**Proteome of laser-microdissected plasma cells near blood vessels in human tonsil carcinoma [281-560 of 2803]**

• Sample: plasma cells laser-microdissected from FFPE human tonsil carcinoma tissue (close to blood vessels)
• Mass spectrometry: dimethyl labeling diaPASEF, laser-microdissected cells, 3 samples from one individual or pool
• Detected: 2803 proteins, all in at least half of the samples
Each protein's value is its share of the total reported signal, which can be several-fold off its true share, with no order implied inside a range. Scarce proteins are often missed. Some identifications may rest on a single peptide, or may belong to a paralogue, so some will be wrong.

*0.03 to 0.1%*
• AARS1 Alanine--tRNA ligase, cytoplasmic
• ACAT1 Acetyl-CoA acetyltransferase, mitochondrial
• ACTR3 Actin-related protein 3
• ADH5 Alcohol dehydrogenase class-3
• ADIRF Adipogenesis regulatory factor
• AIMP2 Aminoacyl tRNA synthase complex-interacting multifunctional protein 2
• ALG5 Dolichyl-phosphate beta-glucosyltransferase
• ALOX5AP Arachidonate 5-lipoxygenase-activating protein
• ANXA1 Annexin A1
• ANXA5 Annexin A5
• ANXA6 Annexin A6
• APEX1 DNA repair nuclease/redox regulator APEX1
• ARCN1 Coatomer subunit delta
• ARF4 ADP-ribosylation factor 4
• ARF5 ADP-ribosylation factor 5
• ARHGDIB Rho GDP-dissociation inhibitor 2
• ATP2A2 Sarcoplasmic/endoplasmic reticulum calcium ATPase 2
• ATP5F1C ATP synthase F(1) complex subunit gamma, mitochondrial
• ATP5PB ATP synthase peripheral stalk subunit b, mitochondrial
• ATP5PO ATP synthase peripheral stalk subunit OSCP, mitochondrial
• BAZ1B Tyrosine-protein kinase BAZ1B
• BCAS2 Pre-mRNA-splicing factor SPF27
• C18orf21 UPF0711 protein C18orf21
• C1orf198 Uncharacterized protein C1orf198
• C1QBP Complement component 1 Q subcomponent-binding protein, mitochondrial
• CALR Calreticulin
• CAPG Macrophage-capping protein
• CAPNS1 Calpain small subunit 1
• CAPZA1 F-actin-capping protein subunit alpha-1
• CCT5 T-complex protein 1 subunit epsilon
• CCT8 T-complex protein 1 subunit theta
• CD38 ADP-ribosyl cyclase/cyclic ADP-ribose hydrolase 1
• CDC37 Hsp90 co-chaperone Cdc37
• CDH1 Cadherin-1
• CDK5RAP3 CDK5 regulatory subunit-associated protein 3
• CDV3 Protein CDV3 homolog
• CISD2 CDGSH iron-sulfur domain-containing protein 2
• CLPTM1L Lipid scramblase CLPTM1L
• CNDP2 Cytosolic non-specific dipeptidase
• CNN2 Calponin-2
• CNOT3 CCR4-NOT transcription complex subunit 3
• COL2A1 Collagen alpha-1(II) chain
• COL3A1 Collagen alpha-1(III) chain
• COL6A1 Collagen alpha-1(VI) chain
• COX5B Cytochrome c oxidase subunit 5B, mitochondrial
• CSK Tyrosine-protein kinase CSK
• CSTF2 Cleavage stimulation factor subunit 2
• CTSD Cathepsin D
• CUTA Protein CutA
• CYB5B Cytochrome b5 type B
• CYB5R3 NADH-cytochrome b5 reductase 3
• CYRIB CYFIP-related Rac1 interactor B
• DCPS m7GpppX diphosphatase
• DCTN4 Dynactin subunit 4
• DDI2 Protein DDI1 homolog 2
• DECR1 2,4-dienoyl-CoA reductase [(3E)-enoyl-CoA-producing], mitochondrial
• DFFA DNA fragmentation factor subunit alpha
• DLST Dihydrolipoyllysine-residue succinyltransferase component of 2-oxoglutarate dehydrogenase complex, mitochondrial
• DNAJB11 DnaJ homolog subfamily B member 11
• DPP7 Dipeptidyl peptidase 2
• DYNLL2 Dynein light chain 2, cytoplasmic
• EEF1A2 Elongation factor 1-alpha 2
• EEF1B2 Elongation factor 1-beta
• EIF2B4 Translation initiation factor eIF2B subunit delta
• EIF2S1 Eukaryotic translation initiation factor 2 subunit 1
• EIF3A Eukaryotic translation initiation factor 3 subunit A
• EIF3F Eukaryotic translation initiation factor 3 subunit F
• EIF4A1 Eukaryotic initiation factor 4A-I
• EIF4G1 Eukaryotic translation initiation factor 4 gamma 1
• EIF5A Eukaryotic translation initiation factor 5A-1
• ELAVL1 ELAV-like protein 1
• EML2 Echinoderm microtubule-associated protein-like 2
• ERO1A ERO1-like protein alpha
• ETF1 Eukaryotic peptide chain release factor subunit 1
• EWSR1 RNA-binding protein EWS
• EZR Ezrin
• FBN1 Fibrillin-1
• FDPS Farnesyl pyrophosphate synthase
• FERMT3 Fermitin family homolog 3
• FKBP1A Peptidyl-prolyl cis-trans isomerase FKBP1A
• FLNA Filamin-A
• FMNL1 Formin-like protein 1
• FUBP1 Far upstream element-binding protein 1
• GALM Galactose mutarotase
• GDI1 Rab GDP dissociation inhibitor alpha
• GDI2 Rab GDP dissociation inhibitor beta
• GFPT1 Glutamine--fructose-6-phosphate aminotransferase [isomerizing] 1
• GIMAP4 GTPase IMAP family member 4
• GLIPR2 Golgi-associated plant pathogenesis-related protein 1
• GNA11 Guanine nucleotide-binding protein subunit alpha-11
• GNAI2 Guanine nucleotide-binding protein G(i) subunit alpha-2
• GNAS Guanine nucleotide-binding protein G(s) subunit alpha isoforms short
• GORASP2 Golgi reassembly-stacking protein 2
• GOT2 Aspartate aminotransferase, mitochondrial
• GPI Glucose-6-phosphate isomerase
• GPR89A/GPR89B Golgi pH regulator A
• GRB2 Growth factor receptor-bound protein 2
• GRIPAP1 GRIP1-associated protein 1
• GSN Gelsolin
• GSS Glutathione synthetase
• GSTK1 Glutathione S-transferase kappa 1
• GSTM1 Glutathione S-transferase Mu 1
• H2AC21 Histone H2A type 2-B
• H2AZ1/H2AZ2 Histone H2A.Z
• HARS1 Histidine--tRNA ligase, cytoplasmic
• HBD Hemoglobin subunit delta
• HDLBP Vigilin
• HLA-DQB1 HLA class II histocompatibility antigen, DQ beta 1 chain
• HNRNPU Heterogeneous nuclear ribonucleoprotein U
• HNRNPUL1 Heterogeneous nuclear ribonucleoprotein U-like protein 1
• HP1BP3 Heterochromatin protein 1-binding protein 3
• HRNR Hornerin
• HSPA1A/HSPA1B Heat shock 70 kDa protein 1A
• HSPA4 Heat shock 70 kDa protein 4
• HSPD1 60 kDa heat shock protein, mitochondrial
• HSPG2 Basement membrane-specific heparan sulfate proteoglycan core protein
• IDH2 Isocitrate dehydrogenase [NADP], mitochondrial
• IGHG2 Immunoglobulin heavy constant gamma 2
• IGHV1-46 Immunoglobulin heavy variable 1-46
• IGHV3-30/IGHV3-30-5 Immunoglobulin heavy variable 3-30
• IGHV3-7 Immunoglobulin heavy variable 3-7
• IGKV1-27/IGKV1-8/IGKV1-9 Immunoglobulin kappa variable 1-27
• IGLV1-51 Immunoglobulin lambda variable 1-51
• IGLV7-46/IGLV7-43 Immunoglobulin lambda variable 7-46
• IMMT MICOS complex subunit MIC60
• IVD Isovaleryl-CoA dehydrogenase, mitochondrial
• KPNB1 Importin subunit beta-1
• KRT13 Keratin, type I cytoskeletal 13
• KRT14 Keratin, type I cytoskeletal 14
• KRT17 Keratin, type I cytoskeletal 17
• KRT18 Keratin, type I cytoskeletal 18
• KRT2 Keratin, type II cytoskeletal 2 epidermal
• KRT4 Keratin, type II cytoskeletal 4
• KRT8 Keratin, type II cytoskeletal 8
• LAMP2 Lysosome-associated membrane glycoprotein 2
• LBR Delta(14)-sterol reductase LBR
• LDHA L-lactate dehydrogenase A chain
• LDHB L-lactate dehydrogenase B chain
• LMNB1 Lamin-B1
• LSM1 U6 snRNA-associated Sm-like protein LSm1
• LSM14A Protein LSM14 homolog A
• LUC7L2 Putative RNA-binding protein Luc7-like 2
• MAPRE1 Microtubule-associated protein RP/EB family member 1
• MARCKS Myristoylated alanine-rich C-kinase substrate
• MATR3 Matrin-3
• MDH2 Malate dehydrogenase, mitochondrial
• ME2 NAD-dependent malic enzyme, mitochondrial
• METAP2 Methionine aminopeptidase 2
• MRPL23 Large ribosomal subunit protein uL23m
• MT-CO2 Cytochrome c oxidase subunit 2
• MTDH Protein LYRIC
• MTPN Myotrophin
• MVP Major vault protein
• MYH9 Myosin-9
• NANS N-acetylneuraminate-9-phosphate synthase
• NAP1L4 Nucleosome assembly protein 1-like 4
• NAPA Alpha-soluble NSF attachment protein
• NDUFAB1 Acyl carrier protein, mitochondrial
• NHERF1 Na(+)/H(+) exchange regulatory cofactor NHE-RF1
• NONO Non-POU domain-containing octamer-binding protein
• NSFL1C NSFL1 cofactor p47
• OTULIN Ubiquitin thioesterase otulin
• OXCT1 Succinyl-CoA:3-ketoacid coenzyme A transferase 1, mitochondrial
• PA2G4 Proliferation-associated protein 2G4
• PABPN1 Polyadenylate-binding protein 2
• PARK7 Parkinson disease protein 7
• PCBP1 Poly(rC)-binding protein 1
• PDHB Pyruvate dehydrogenase E1 component subunit beta, mitochondrial
• PDK1 [Pyruvate dehydrogenase (acetyl-transferring)] kinase isozyme 1, mitochondrial
• PDLIM1 PDZ and LIM domain protein 1
• PDLIM2 PDZ and LIM domain protein 2
• PDXK Pyridoxal kinase
• PGD 6-phosphogluconate dehydrogenase, decarboxylating
• PGLS 6-phosphogluconolactonase
• PGM1 Phosphoglucomutase-1
• PHB2 Prohibitin-2
• PKN1 Serine/threonine-protein kinase N1
• PLCG2 1-phosphatidylinositol 4,5-bisphosphate phosphodiesterase gamma-2
• PML Protein PML
• POSTN Periostin
• PPIB Peptidyl-prolyl cis-trans isomerase B
• PPIG Peptidyl-prolyl cis-trans isomerase G
• PPP2CB/PPP2CA Serine/threonine-protein phosphatase 2A catalytic subunit beta isoform
• PPP2R2A Serine/threonine-protein phosphatase 2A 55 kDa regulatory subunit B alpha isoform
• PRDX5 Peroxiredoxin-5, mitochondrial
• PRKAR1A cAMP-dependent protein kinase type I-alpha regulatory subunit
• PRKAR2A cAMP-dependent protein kinase type II-alpha regulatory subunit
• PRPS2 Ribose-phosphate pyrophosphokinase 2
• PSMA2 Proteasome subunit alpha type-2
• PSMA3 Proteasome subunit alpha type-3
• PSMA5 Proteasome subunit alpha type-5
• PSMA7 Proteasome subunit alpha type-7
• PSMB2 Proteasome subunit beta type-2
• PSMB9 Proteasome subunit beta type-9
• PSMD4 26S proteasome non-ATPase regulatory subunit 4
• PSME2 Proteasome activator complex subunit 2
• PSPC1 Paraspeckle component 1
• PTPN1 Tyrosine-protein phosphatase non-receptor type 1
• PXDN Peroxidasin homolog
• PYCARD Apoptosis-associated speck-like protein containing a CARD
• RACK1 Small ribosomal subunit protein RACK1
• RAN GTP-binding nuclear protein Ran
• RBM14 RNA-binding protein 14
• RELA Transcription factor p65
• RNPS1 RNA-binding protein with serine-rich domain 1
• RPL14 Large ribosomal subunit protein eL14
• RPL18 Large ribosomal subunit protein eL18
• RPL18A Large ribosomal subunit protein eL20
• RPL21 Large ribosomal subunit protein eL21
• RPL34 Large ribosomal subunit protein eL34
• RPL5 Large ribosomal subunit protein uL18
• RPS13 Small ribosomal subunit protein uS15
• RPS14 Small ribosomal subunit protein uS11
• RPS2 Small ribosomal subunit protein uS5
• RPS20 Small ribosomal subunit protein uS10
• RPS24 Small ribosomal subunit protein eS24
• RPS3A Small ribosomal subunit protein eS1
• RTCB RNA-splicing ligase RtcB homolog
• SAMHD1 Deoxynucleoside triphosphate triphosphohydrolase SAMHD1
• SAR1A Small COPII coat GTPase SAR1A
• SBDS Ribosome maturation protein SBDS
• SEC23A Protein transport protein Sec23A
• SEC31A Protein transport protein Sec31A
• SERPINB5 Serpin B5
• SERPINB6 Serpin B6
• SERPINC1 Antithrombin-III
• SET Protein SET
• SFPQ Splicing factor, proline- and glutamine-rich
• SFXN1 Sideroflexin-1
• SLC39A7 Zinc transporter SLC39A7
• SLFN11 Schlafen family member 11
• SMARCA5 SWI/SNF-related matrix-associated actin-dependent regulator of chromatin subfamily A member 5
• SNAP23 Synaptosomal-associated protein 23
• SNRPA U1 small nuclear ribonucleoprotein A
• SNU13 NHP2-like protein 1
• SPEN Msx2-interacting protein
• SRM Spermidine synthase
• SRP72 Signal recognition particle subunit SRP72
• SRRM1 Serine/arginine repetitive matrix protein 1
• SRSF11 Serine/arginine-rich splicing factor 11
• SRSF2 Serine/arginine-rich splicing factor 2
• SRSF7 Serine/arginine-rich splicing factor 7
• SSBP1 Single-stranded DNA-binding protein, mitochondrial
• STAT1 Signal transducer and activator of transcription 1-alpha/beta
• STMN1 Stathmin
• STX8 Syntaxin-8
• SUCLG2 Succinate--CoA ligase [GDP-forming] subunit beta, mitochondrial
• SURF4 Surfeit locus protein 4
• TAGLN Transgelin
• TALDO1 Transaldolase
• TAP1 Antigen peptide transporter 1
• TFG Protein TFG
• TGFBI Transforming growth factor-beta-induced protein ig-h3
• TGM2 Protein-glutamine gamma-glutamyltransferase 2
• THYN1 Thymocyte nuclear protein 1
• TKT Transketolase
• TMED2 Transmembrane emp24 domain-containing protein 2
• TOP1 DNA topoisomerase 1
• TPI1 Triosephosphate isomerase
• TPM1 Tropomyosin alpha-1 chain
• TPM4 Tropomyosin alpha-4 chain
• TUBA4A Tubulin alpha-4A chain
• TUBB2A Tubulin beta-2A chain
• TXN Thioredoxin
• TYMP Thymidine phosphorylase
• UBA1 Ubiquitin-like modifier-activating enzyme 1
• UBA3 NEDD8-activating enzyme E1 catalytic subunit
• UBAP2L Ubiquitin-associated protein 2-like
• UBXN1 UBX domain-containing protein 1
• UFM1 Ubiquitin-fold modifier 1
• UQCRB Cytochrome b-c1 complex subunit 7
• USO1 General vesicular transport factor p115
• USP14 Ubiquitin carboxyl-terminal hydrolase 14
• USP5 Ubiquitin carboxyl-terminal hydrolase 5
• VPS26A Vacuolar protein sorting-associated protein 26A
• VPS29 Vacuolar protein sorting-associated protein 29
• WARS1 Tryptophan--tRNA ligase, cytoplasmic
• WDR1 WD repeat-containing protein 1
• XRCC5 X-ray repair cross-complementing protein 5
• YWHAG 14-3-3 protein gamma